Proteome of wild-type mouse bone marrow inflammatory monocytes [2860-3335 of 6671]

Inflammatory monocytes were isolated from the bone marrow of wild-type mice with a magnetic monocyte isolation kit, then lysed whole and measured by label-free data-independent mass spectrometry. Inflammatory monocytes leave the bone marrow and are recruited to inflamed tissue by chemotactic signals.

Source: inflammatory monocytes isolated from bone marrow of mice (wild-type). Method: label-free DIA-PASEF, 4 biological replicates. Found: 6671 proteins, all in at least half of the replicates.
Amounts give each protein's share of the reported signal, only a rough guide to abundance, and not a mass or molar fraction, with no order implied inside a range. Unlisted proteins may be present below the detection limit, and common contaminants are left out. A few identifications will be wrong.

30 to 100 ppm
- 5031439G07Rik, RIKEN cDNA 5031439G07 gene
- Aasdhppt, L-aminoadipate-semialdehyde dehydrogenase-phosphopantetheinyl transferase
- Aatf, Protein AATF
- Abcb10, ATP-binding cassette sub-family B member 10, mitochondrial
- Abcd1, ATP-binding cassette sub-family D member 1
- Abhd16a, Phosphatidylserine lipase ABHD16A
- Acox1, Peroxisomal acyl-coenzyme A oxidase 1
- Actl6a, Actin-like protein 6A
- Actr10, Actin-related protein 10
- Adgrg3, Adhesion G protein-coupled receptor G3
- Ado, 2-aminoethanethiol dioxygenase
- Adsl, Adenylosuccinate lyase
- Agap2, Arf-GAP with GTPase, ANK repeat and PH domain-containing protein 2
- Ago1, Protein argonaute-1
- Agpat5, 1-acyl-sn-glycerol-3-phosphate acyltransferase epsilon
- Aif1, Allograft inflammatory factor 1
- Akap9, A kinase (PRKA) anchor protein (yotiao) 9
- Akna, Microtubule organization protein AKNA
- Aldh3b1, Aldehyde dehydrogenase family 3 member B1
- Ankrd17, Ankyrin repeat domain-containing protein 17
- Ap1g2, AP-1 complex subunit gamma-like 2
- Apbb1ip, Amyloid beta A4 precursor protein-binding family B member 1-interacting protein
- Apoa1, Apolipoprotein A-I
- Arap1, Arf-GAP with Rho-GAP domain, ANK repeat and PH domain-containing protein 1
- Arid4a, AT-rich interactive domain-containing protein 4A
- Arl6ip4, ADP-ribosylation factor-like protein 6-interacting protein 4
- Armt1, Damage-control phosphatase ARMT1
- Arrb2, Beta-arrestin-2
- Atad5, ATPase family AAA domain-containing protein 5
- Atg2b, Autophagy-related protein 2 homolog B
- Atp6v0a1, V-type proton ATPase 116 kDa subunit a 1
- Atp8a1, Phospholipid-transporting ATPase IA
- Atxn2, Ataxin-2
- B3gnt8, UDP-GlcNAc:betaGal beta-1,3-N-acetylglucosaminyltransferase 8
- Bacc1, BPTF-associated chromatin complex component 1
- Birc6, Dual E2 ubiquitin-conjugating enzyme/E3 ubiquitin-protein ligase BIRC6
- Bptf, Bromodomain PHD finger transcription factor
- Brd2, Bromodomain-containing protein 2
- Brd9, Bromodomain-containing protein 9
- Btaf1, B-TFIID TATA-box binding protein associated factor 1
- C1galt1c1, C1GALT1-specific chaperone 1
- C1qbp, Complement component 1 Q subcomponent-binding protein, mitochondrial
- Camk1d, Calcium/calmodulin-dependent protein kinase type 1D
- Cars1, Cysteine--tRNA ligase, cytoplasmic
- Cbfa2t3, Protein CBFA2T3
- Cbr1, Carbonyl reductase [NADPH] 1
- Cc2d1a, Coiled-coil and C2 domain-containing protein 1A
- Ccdc180, Coiled-coil domain containing 180
- Ccdc88b, Coiled-coil domain-containing protein 88B
- Ccm2, Cerebral cavernous malformations protein 2 homolog
- Cdc20, Cell division cycle protein 20 homolog
- Cdc40, Pre-mRNA-processing factor 17
- Cdca3, Cell division cycle-associated protein 3
- Cdk5rap3, CDK5 regulatory subunit-associated protein 3
- Cdkn2c, Cyclin-dependent kinase 4 inhibitor C
- Cenpu, Centromere protein U
- Cep128, Centrosomal protein of 128 kDa
- Cep250, Centrosome-associated protein CEP250
- Cep43, Centrosomal protein 43
- Cers5, Ceramide synthase 5
- Cetn2, Centrin-2
- Cfdp1, Craniofacial development protein 1
- Ciapin1, Anamorsin
- Clcn7, H(+)/Cl(-) exchange transporter 7
- Clec12a, C-type lectin domain family 12 member A
- Clk3, Dual specificity protein kinase CLK3
- Clp1, Polyribonucleotide 5'-hydroxyl-kinase Clp1
- Commd5, COMM domain-containing protein 5
- Cr1l, Complement component receptor 1-like protein
- Creld2, Protein disulfide isomerase Creld2
- Cryzl1, Quinone oxidoreductase-like protein 1
- Csnk1d, Casein kinase I isoform delta
- Csnk2a2, Casein kinase II subunit alpha'
- Ctdspl2, CTD small phosphatase-like protein 2
- Ctla2a, Protein CTLA-2-alpha
- Ctnna1, Catenin alpha-1
- Ctu1, Cytoplasmic tRNA 2-thiolation protein 1
- Cwc25, Pre-mRNA-splicing factor CWC25 homolog
- Cxxc1, CXXC-type zinc finger protein 1
- Cyp4f3, Cytochrome P450 4F3
- Cyria, CYFIP-related Rac1 interactor A
- Daglb, Diacylglycerol lipase-beta
- Dap3, Small ribosomal subunit protein mS29
- Dck, Deoxycytidine kinase
- Dcxr, L-xylulose reductase
- Ddah2, Putative hydrolase DDAH2
- Ddhd2, Triacylglycerol hydrolase DDHD2
- Ddx10, Probable ATP-dependent RNA helicase DDX10
- Ddx20, Probable ATP-dependent RNA helicase DDX20
- Ddx24, ATP-dependent RNA helicase DDX24
- Ddx47, Probable ATP-dependent RNA helicase DDX47
- Ddx50, ATP-dependent RNA helicase DDX50
- Dffa, DNA fragmentation factor subunit alpha
- Dhodh, Dihydroorotate dehydrogenase (quinone), mitochondrial
- Dhx58, ATP-dependent RNA helicase DHX58
- Dnajc25, DnaJ homolog subfamily C member 25
- Dnase2, Deoxyribonuclease-2-alpha
- Dnttip2, Deoxynucleotidyltransferase terminal-interacting protein 2
- Dsp, Desmoplakin
- Dym, Dymeclin
- Dyrk1a, Dual specificity tyrosine-phosphorylation-regulated kinase 1A
- Ehmt2, Euchromatic histone lysine N-methyltransferase 2
- Eif2b4, Translation initiation factor eIF2B subunit delta
- Eif2b5, Translation initiation factor eIF2B subunit epsilon
- Eif4ebp1, Eukaryotic translation initiation factor 4E-binding protein 1
- Ell, RNA polymerase II elongation factor ELL
- Emc1, ER membrane protein complex subunit 1
- Emc8, ER membrane protein complex subunit 8
- Emilin1, EMILIN-1
- Emilin2, EMILIN-2
- Erbin, Erbin
- Eri1, 3'-5' exoribonuclease 1
- Erlin2, Erlin-2
- Evi2b, Protein EVI2B
- Exoc5, Exocyst complex component 5
- Exoc7, Exocyst complex component 7
- Exosc1, Exosome complex component CSL4
- Fam210a, Protein FAM210A
- Fam32a, Protein FAM32A
- Fancd2, Fanconi anemia group D2 protein homolog
- Fcho2, F-BAR domain only protein 2
- Fdxr, NADPH:adrenodoxin oxidoreductase, mitochondrial
- Fibp, Acidic fibroblast growth factor intracellular-binding protein
- Fkbp11, Peptidyl-prolyl cis-trans isomerase FKBP11
- Fnta, Protein farnesyltransferase/geranylgeranyltransferase type-1 subunit alpha
- Fxn, Frataxin, mitochondrial
- Gabarapl2, Gamma-aminobutyric acid receptor-associated protein-like 2
- Gale, UDP-glucose 4-epimerase
- Gatad2a, Transcriptional repressor p66 alpha
- Gatm, Glycine amidinotransferase, mitochondrial
- Gba1, Lysosomal acid glucosylceramidase
- Gbp6, Guanylate-binding protein 6
- Gid8, Glucose-induced degradation protein 8 homolog
- Gm14124, Predicted gene 14124
- Gm29609, Predicted gene 29609
- Gm45837, Phosphodiesterase
- Gmeb2, Glucocorticoid modulatory element-binding protein 2
- Gne, Bifunctional UDP-N-acetylglucosamine 2-epimerase/N-acetylmannosamine kinase
- Gnl2, Nucleolar GTP-binding protein 2
- Gnptg, N-acetylglucosamine-1-phosphotransferase subunit gamma
- Gns, N-acetylglucosamine-6-sulfatase
- Golga3, Golgi autoantigen, golgin subfamily a, 3
- Golim4, Golgi integral membrane protein 4
- Golph3l, Golgi phosphoprotein 3-like
- Gp9, Platelet glycoprotein IX
- Gpkow, G-patch domain and KOW motifs-containing protein
- Gps2, G protein pathway suppressor 2
- Gsk3b, Glycogen synthase kinase-3 beta
- Gss, Glutathione synthetase
- Gstz1, Maleylacetoacetate isomerase
- Gtf2e2, General transcription factor IIE subunit 2
- Gtf3c1, General transcription factor 3C polypeptide 1
- Haspin, Serine/threonine-protein kinase haspin
- Haus5, HAUS augmin-like complex subunit 5
- Haus6, HAUS augmin-like complex, subunit 6
- Hdac6, Protein deacetylase HDAC6
- Heatr5b, HEAT repeat-containing protein 5B
- Hectd3, E3 ubiquitin-protein ligase HECTD3
- Helb, DNA helicase B
- Hgh1, Protein HGH1 homolog
- Hint2, Adenosine 5'-monophosphoramidase HINT2
- Hmbs, Porphobilinogen deaminase
- Hmgb3, High mobility group protein B3
- Hmgcl, Hydroxymethylglutaryl-CoA lyase, mitochondrial
- Hnrnph3, Heterogeneous nuclear ribonucleoprotein H3
- Hspa13, Heat shock 70 kDa protein 13
- Hspa14, Heat shock 70 kDa protein 14
- Igtp, Immunity-related GTPase family M protein 3
- Il6st, Interleukin-6 receptor subunit beta
- Impa2, Inositol monophosphatase 2
- Ino80, Chromatin-remodeling ATPase INO80
- Inpp4a, phosphatidylinositol-3,4-bisphosphate 4-phosphatase
- Ints6, Integrator complex subunit 6
- Ints7, Integrator complex subunit 7
- Ints8, Integrator complex subunit 8
- Ints9, Integrator complex subunit 9
- Ipo11, Importin-11
- Isoc2a, Isochorismatase domain-containing protein 2A
- Itch, E3 ubiquitin-protein ligase Itchy
- Itga2, Integrin alpha-2
- Kdm2a, Lysine-specific demethylase 2A
- Khdc4, KH homology domain-containing protein 4
- Khdrbs1, KH domain-containing, RNA-binding, signal transduction-associated protein 1
- Kiaa2013, Uncharacterized protein KIAA2013
- Kif3a, Kinesin-like protein KIF3A
- Kifbp, KIF-binding protein
- Klhdc4, Kelch domain containing 4
- Kmt2b, Histone-lysine N-methyltransferase 2B
- Kntc1, Kinetochore-associated protein 1
- Kpna3, Importin subunit alpha-4
- Lamtor5, Ragulator complex protein LAMTOR5
- Las1l, Ribosomal biogenesis protein LAS1L
- Lclat1, Lysocardiolipin acyltransferase 1
- Lcor, Ligand dependent nuclear receptor corepressor
- Lemd3, Inner nuclear membrane protein Man1
- Letmd1, LETM1 domain-containing protein 1
- Lrba, Lipopolysaccharide-responsive and beige-like anchor protein
- Lrch1, Leucine-rich repeat and calponin homology domain-containing protein 1
- Lrrcc1, Leucine-rich repeat and coiled-coil domain-containing protein 1
- Lsg1, Large subunit GTPase 1 homolog
- Lsm12, Protein LSM12
- Maoa, Amine oxidase [flavin-containing] A
- Med6, Mediator of RNA polymerase II transcription subunit 6
- Melk, Maternal embryonic leucine zipper kinase
- Mgat2, Alpha-1,6-mannosyl-glycoprotein 2-beta-N-acetylglucosaminyltransferase
- Micu1, Calcium uptake protein 1, mitochondrial
- Milr1, Allergin-1
- Mis12, Protein MIS12 homolog
- Mkrn2, E3 ubiquitin-protein ligase makorin-2
- Mms19, MMS19 nucleotide excision repair protein homolog
- Mocos, Molybdenum cofactor sulfurase
- Mov10, Putative helicase MOV-10
- Mphosph6, M-phase phosphoprotein 6
- Mpig6b, Megakaryocyte and platelet inhibitory receptor G6b
- Mre11, Double-strand break repair protein MRE11
- Mrpl11, Large ribosomal subunit protein uL11m
- Mrpl16, Large ribosomal subunit protein uL16m
- Mrpl30, Large ribosomal subunit protein uL30m
- Mrpl44, Large ribosomal subunit protein mL44
- Mrpl47, Large ribosomal subunit protein uL29m
- Mrpl54, Large ribosomal subunit protein mL54
- Mrpl57, Large ribosomal subunit protein mL63
- Mrpl9, Large ribosomal subunit protein bL9m
- Mrps11, Small ribosomal subunit protein uS11m
- Mrps28, Small ribosomal subunit protein bS1m
- Mrps30, Large ribosomal subunit protein mL65
- Mrps5, Small ribosomal subunit protein uS5m
- Msl1, Male-specific lethal 1 homolog
- Msr1, Macrophage scavenger receptor types I and II
- Mtf2, Metal-response element-binding transcription factor 2
- Mtnd1, NADH-ubiquinone oxidoreductase chain 1
- Mtor, Serine/threonine-protein kinase mTOR
- Myd88, Myeloid differentiation primary response protein MyD88
- Naa25, N-alpha-acetyltransferase 25, NatB auxiliary subunit
- Nae1, NEDD8-activating enzyme E1 regulatory subunit
- Nagk, N-acetyl-D-glucosamine kinase
- Ncf4, Neutrophil cytosol factor 4
- Ndufb3, NADH dehydrogenase [ubiquinone] 1 beta subcomplex subunit 3
- Ndufs4, NADH dehydrogenase [ubiquinone] iron-sulfur protein 4, mitochondrial
- Nedd4l, E3 ubiquitin-protein ligase NEDD4-like
- Nek7, Serine/threonine-protein kinase Nek7
- Nfix, Nuclear factor 1
- Nfxl1, Nuclear transcription factor, X-box binding-like 1
- Ngdn, Neuroguidin
- Nin, Ninein
- Nlrx1, NLR family member X1
- Noc2l, Nucleolar complex protein 2 homolog
- Nol11, Nucleolar protein 11
- Nol6, Nucleolar protein 6
- Nop53, Ribosome biogenesis protein NOP53
- Notch2, Neurogenic locus notch homolog protein 2
- Nsl1, NSL1, MIS12 kinetochore complex component
- Nsmce1, Non-structural maintenance of chromosomes element 1 homolog
- Nt5c3a, Cytosolic 5'-nucleotidase 3A
- Nudcd1, NudC domain-containing protein 1
- Nudcd3, NudC domain-containing protein 3
- Ogfod3, 2-oxoglutarate and iron-dependent oxygenase domain-containing protein 3
- Os9, Protein OS-9
- Osbpl8, Oxysterol-binding protein-related protein 8
- Osbpl9, Oxysterol-binding protein-related protein 9
- P10404, MLV-related proviral Env polyprotein
- P4ha1, Prolyl 4-hydroxylase subunit alpha-1
- Pabpn1, Polyadenylate-binding protein 2
- Pacs1, Phosphofurin acidic cluster sorting protein 1
- Pak4, Serine/threonine-protein kinase PAK 4
- Parg, Poly(ADP-ribose) glycohydrolase
- Parp14, Protein mono-ADP-ribosyltransferase PARP14
- Parp3, Protein mono-ADP-ribosyltransferase PARP3
- Parvg, Gamma-parvin
- Paxbp1, PAX3- and PAX7-binding protein 1
- Pbk, Lymphokine-activated killer T-cell-originated protein kinase
- Pcnt, Pericentrin (kendrin)
- Pctp, Phosphatidylcholine transfer protein
- Pcyox1l, Prenylcysteine oxidase 1-like
- Pdcd5, Programmed cell death protein 5
- Pdcl3, Phosducin-like protein 3
- Pde12, 2',5'-phosphodiesterase 12
- Pes1, Pescadillo homolog
- Pex5, Peroxisomal targeting signal 1 receptor
- Pfdn2, Prefoldin subunit 2
- Pfdn5, Prefoldin subunit 5
- Pfkfb3, 6-phosphofructo-2-kinase/fructose-2,6-biphosphatase 3
- Phf14, PHD finger protein 14
- Phf2, Lysine-specific demethylase PHF2
- Phf3, PHD finger protein 3
- Pip4k2a, Phosphatidylinositol 5-phosphate 4-kinase type-2 alpha
- Pkn3, Serine/threonine-protein kinase N3
- Pno1, RNA-binding protein PNO1
- Pom121, Nuclear envelope pore membrane protein POM 121
- Ppfia1, Ppfia1 protein
- Ppil2, RING-type E3 ubiquitin-protein ligase PPIL2
- Ppox, Protoporphyrinogen oxidase
- Ppp1r10, Serine/threonine-protein phosphatase 1 regulatory subunit 10
- Ppp4c, Serine/threonine-protein phosphatase 4 catalytic subunit
- Ppp4r2, Serine/threonine-protein phosphatase 4 regulatory subunit 2
- Prkar2b, cAMP-dependent protein kinase type II-beta regulatory subunit
- Prkdc, DNA-dependent protein kinase catalytic subunit
- Prpf38b, Pre-mRNA-splicing factor 38B
- Prrc1, Protein PRRC1
- Psmb3, Proteasome subunit beta type-3
- Psmd10, 26S proteasome non-ATPase regulatory subunit 10
- Psme3ip1, PSME3-interacting protein
- Psmg4, Proteasome assembly chaperone 4
- Ptcd3, Small ribosomal subunit protein mS39
- Ptpra, Receptor-type tyrosine-protein phosphatase alpha
- Pum1, Pumilio homolog 1
- Pygm, Glycogen phosphorylase, muscle form
- Q80X32, UPF0461 protein C5orf24 homolog
- Rab24, Ras-related protein Rab-24
- Rab31, Ras-related protein Rab-31
- Rbis, Ribosomal biogenesis factor
- Rbks, Ribokinase
- Rbl1, Retinoblastoma-like protein 1
- Rbm17, Splicing factor 45
- Rbm22, Pre-mRNA-splicing factor RBM22
- Rbm7, RNA-binding protein 7
- Rcn2, Reticulocalbin-2
- Repin1, DNA-binding protein REPIN1
- Rgs14, Regulator of G-protein signaling 14
- Rif1, Telomere-associated protein RIF1
- Rigi, Antiviral innate immune response receptor RIG-I
- Rnf13, E3 ubiquitin-protein ligase RNF13
- Rnf25, E3 ubiquitin-protein ligase RNF25
- Rnf31, E3 ubiquitin-protein ligase RNF31
- Rnmt, mRNA cap guanine-N(7) methyltransferase
- rp9, Retinitis pigmentosa 9 protein homolog
- Rpf2, Ribosome production factor 2 homolog
- Rpp30, Ribonuclease P protein subunit p30
- Rprd2, Regulation of nuclear pre-mRNA domain-containing protein 2
- Rps6kb1, Ribosomal protein S6 kinase beta-1
- Rsbn1, Lysine-specific demethylase 9
- Rtn4ip1, NAD(P)H oxidoreductase RTN4IP1, mitochondrial
- Scyl2, SCY1-like protein 2
- Sdad1, Protein SDA1 homolog
- Sec11c, Signal peptidase complex catalytic subunit SEC11C
- Senp1, Sentrin-specific protease 1
- Setd3, Actin-histidine N-methyltransferase
- Sgsh, Heparan N-sulfatase
- Sh3pxd2b, SH3 and PX domain-containing protein 2B
- Shc1, SHC-transforming protein 1
- Siae, Sialate O-acetylesterase
- Sik3, Serine/threonine-protein kinase SIK3
- Sipa1l1, Signal-induced proliferation-associated 1-like protein 1
- Sirpb1a, Signal-regulatory protein beta 1A
- Sirt1, NAD-dependent protein deacetylase sirtuin-1
- Slc15a4, Solute carrier family 15 member 4
- Slc25a13, Electrogenic aspartate/glutamate antiporter SLC25A13, mitochondrial
- Slc25a35, Solute carrier family 25 member 35
- Slc25a51, Mitochondrial nicotinamide adenine dinucleotide transporter SLC25A51
- Slc43a2, Large neutral amino acids transporter small subunit 4
- Slc4a7, Anion exchange protein
- Slc7a5, Large neutral amino acids transporter small subunit 1
- Slmap, Sarcolemmal membrane-associated protein
- Smg8, Nonsense-mediated mRNA decay factor SMG8
- Snrpe, Small nuclear ribonucleoprotein E
- Snrpf, Small nuclear ribonucleoprotein F
- Snx20, Sorting nexin-20
- Sorl1, Sortilin-related receptor
- Spag5, Sperm-associated antigen 5
- Sptlc2, Serine palmitoyltransferase 2
- Srbd1, S1 RNA-binding domain-containing protein 1
- Srgap2, SLIT-ROBO Rho GTPase-activating protein 2
- Srm, Spermidine synthase
- Srsf11, Serine and arginine-rich splicing factor 11
- Srsf2, Serine/arginine-rich splicing factor 2
- Stap1, Signal-transducing adaptor protein 1
- Stat2, Signal transducer and activator of transcription
- Stk24, Serine/threonine-protein kinase 24
- Stk3, Serine/threonine-protein kinase 3
- Stoml2, Stomatin-like protein 2, mitochondrial
- Stx17, Syntaxin-17
- Stx8, Syntaxin-8
- Sucla2, Succinate--CoA ligase [ADP-forming] subunit beta, mitochondrial
- Suds3, Sin3 histone deacetylase corepressor complex component SDS3
- Suox, Sulfite oxidase, mitochondrial
- Surf1, Surfeit locus protein 1
- Surf2, Surfeit locus protein 2
- Suv39h1, Histone-lysine N-methyltransferase SUV39H1
- Syf2, Pre-mRNA-splicing factor SYF2
- Tacc3, Transforming acidic coiled-coil-containing protein 3
- Taf15, TAF15 RNA polymerase II, TATA box binding protein (TBP)-associated factor
- Taok1, Serine/threonine-protein kinase TAO1
- Taok2, Serine/threonine-protein kinase TAO2
- Tarbp2, RISC-loading complex subunit TARBP2
- Tars2, Threonine--tRNA ligase, mitochondrial
- Tbc1d5, TBC1 domain family member 5
- Tbc1d9b, TBC1 domain family member 9B
- Tbk1, Serine/threonine-protein kinase TBK1
- Tcf25, Ribosome quality control complex subunit TCF25
- Tes, Testin
- Tex10, Testis-expressed protein 10
- Tex2, Testis-expressed protein 2
- Tfrc, Transferrin receptor protein 1
- Thoc5, THO complex subunit 5 homolog
- Thoc7, THO complex subunit 7 homolog
- Thtpa, Thiamine-triphosphatase
- Thumpd3, tRNA (guanine(6)-N(2))-methyltransferase THUMP3
- Thyn1, Thymocyte nuclear protein 1
- Tial1, Tia1 cytotoxic granule-associated RNA binding protein-like 1
- Tifa, TRAF-interacting protein with FHA domain-containing protein A
- Timm17a, Mitochondrial import inner membrane translocase subunit Tim17-A
- Timm9, Mitochondrial import inner membrane translocase subunit Tim9
- Tiprl, TIP41-like protein
- Tjp2, Tight junction protein 2
- Tk1, Thymidine kinase, cytosolic
- Tlk1, Serine/threonine-protein kinase tousled-like 1
- Tm7sf3, Transmembrane 7 superfamily member 3
- Tmem41b, Transmembrane protein 41B
- Tmem63a, Mechanosensitive cation channel TMEM63A
- Tns3, Tensin-3
- Top1mt, DNA topoisomerase I, mitochondrial
- Top3a, DNA topoisomerase 3-alpha
- Tp53bp1, TP53-binding protein 1
- Tpm1, Tropomyosin 1, alpha
- Tpx2, Targeting protein for Xklp2
- Trio, Triple functional domain protein
- Trip13, Pachytene checkpoint protein 2 homolog
- Trmt1, tRNA (guanine(26)-N(2))-dimethyltransferase
- Tsen15, tRNA splicing endonuclease subunit 15
- Tspo, Translocator protein
- Ttc7a, Tetratricopeptide repeat protein 7A
- Ttc9c, Tetratricopeptide repeat protein 9C
- Tubb2a, Tubulin beta-2A chain
- Tut4, Terminal uridylyltransferase 4
- Txndc9, Thioredoxin domain-containing protein 9
- Txnl1, Thioredoxin-like protein 1
- Txnrd2, Thioredoxin reductase 2, mitochondrial
- Uba3, NEDD8-activating enzyme E1 catalytic subunit
- Ubash3a, Ubiquitin-associated and SH3 domain-containing protein A
- Ube2f, NEDD8-conjugating enzyme UBE2F
- Ube2l6, Ubiquitin/ISG15-conjugating enzyme E2 L6
- Ubfd1, Ubiquitin domain-containing protein UBFD1
- Ubl7, Ubiquitin-like protein 7
- Ubxn2b, UBX domain-containing protein 2B
- Uck2, Uridine-cytidine kinase 2
- Ufd1, Ubiquitin recognition factor in ER-associated degradation protein 1
- Uhrf2, E3 ubiquitin-protein ligase UHRF2
- Uimc1, BRCA1-A complex subunit RAP80
- Uqcrh, Cytochrome b-c1 complex subunit 6, mitochondrial
- Usp1, Ubiquitin carboxyl-terminal hydrolase 1
- Usp19, Ubiquitin carboxyl-terminal hydrolase 19
- Usp24, Ubiquitin carboxyl-terminal hydrolase 24
- Usp47, Ubiquitin carboxyl-terminal hydrolase 47
- Usp8, Ubiquitin carboxyl-terminal hydrolase 8
- Vac14, Protein VAC14 homolog
- Virma, Protein virilizer homolog
- Vps11, Vacuolar protein sorting-associated protein 11 homolog
- Vps35l, VPS35 endosomal protein-sorting factor-like
- Vps41, Vacuolar protein sorting-associated protein 41 homolog
- Vta1, Vacuolar protein sorting-associated protein VTA1 homolog
- Vwa8, von Willebrand factor A domain-containing protein 8
- Was, Actin nucleation-promoting factor WAS
- Wdfy2, WD repeat and FYVE domain-containing protein 2
- Wdr12, Ribosome biogenesis protein WDR12
- Wdr33, pre-mRNA 3' end processing protein WDR33
- Wdr37, WD repeat-containing protein 37
- Wdr44, WD repeat-containing protein 44
- Wdr45, WD repeat domain phosphoinositide-interacting protein 4
- Wee1, Wee1-like protein kinase
- Wwox, WW domain-containing oxidoreductase
- Wwp2, NEDD4-like E3 ubiquitin-protein ligase WWP2
- Xpc, DNA repair protein complementing XP-C cells homolog
- Ythdc2, 3'-5' RNA helicase YTHDC2
- Zbtb34, Zinc finger and BTB domain containing 34
- Zc3h4, Zinc finger CCCH domain-containing protein 4
- Zdhhc13, Palmitoyltransferase ZDHHC13
- Zfand6, AN1-type zinc finger protein 6
- Zgpat, Zinc finger CCCH-type with G patch domain-containing protein
- Znf32, Zinc finger protein 32
- Znf330, Zinc finger protein 330
- Znf366, Zinc finger protein 366
- Znf512, Zinc finger protein 512
- Znf592, Zinc finger protein 592
- Znf598, E3 ubiquitin-protein ligase ZNF598
- Znf609, Zinc finger protein 609
- Znf865, Zinc finger protein 865